## GNA13 (G protein subunit alpha 13), Gallus gallus

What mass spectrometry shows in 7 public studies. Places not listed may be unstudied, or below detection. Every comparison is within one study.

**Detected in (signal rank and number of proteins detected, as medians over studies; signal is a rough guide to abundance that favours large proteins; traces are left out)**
• chondrogenic micromass culture: no. 230 of 5900 (1 study)
• embryonic fibroblasts: no. 1200 of 2300 (1 study)
• bursa of Fabricius (Gallus gallus with Reticuloendotheliosis virus): no. 2100 of 5600 (1 study)
• liver: no. 3100 of 5300 (1 study)
• brain: no. 3500 of 6300 (1 study)

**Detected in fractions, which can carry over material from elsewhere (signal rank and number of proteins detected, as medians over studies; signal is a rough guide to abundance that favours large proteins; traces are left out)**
• pectoralis major muscle, sarcoplasmic reticulum: no. 320 of 1700 (1 study)

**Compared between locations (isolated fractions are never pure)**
• Gallus gallus embryo cells | migrasomes (collagen) vs cell body | 3.4-fold higher (n=3)
• Gallus gallus embryo cells | migrasomes (trypsin) vs cell body | 2.4-fold higher (n=2)